Canis lupus SF3B3 (Splicing factor 3b subunit 3)

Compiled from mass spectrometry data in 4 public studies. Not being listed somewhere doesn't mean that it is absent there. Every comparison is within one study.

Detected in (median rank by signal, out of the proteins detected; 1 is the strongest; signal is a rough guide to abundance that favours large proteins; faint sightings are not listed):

• mammary tumor: no. 540 of 2000 (1 study)
• endothelial colony-forming cells: no. 1500 of 7200 (1 study)

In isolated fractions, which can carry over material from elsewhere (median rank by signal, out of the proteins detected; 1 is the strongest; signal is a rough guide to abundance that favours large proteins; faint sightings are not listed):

• dog uterine stromal cells, extracellular vesicles: no. 400 of 2200 (1 study)
• ileum, mucus: no. 900 of 3100 (1 study)
• distal colon, mucus: no. 980 of 3600 (1 study)
• jejunum, mucus: no. 1000 of 3500 (1 study)